Alox5, Polyunsaturated fatty acid 5-lipoxygenase in Rattus norvegicus

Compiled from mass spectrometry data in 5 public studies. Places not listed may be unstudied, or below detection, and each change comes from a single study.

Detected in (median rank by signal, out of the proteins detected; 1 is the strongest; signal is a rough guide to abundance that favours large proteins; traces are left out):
biotube graft	rank 360 of 1600 (1 study)
NR8383 cells	rank 690 of 3700 (2 studies, 540 to 830)
NR8383 macrophages	rank 570 of 1300 (1 study)
heart	rank 4600 of 6700 (1 study)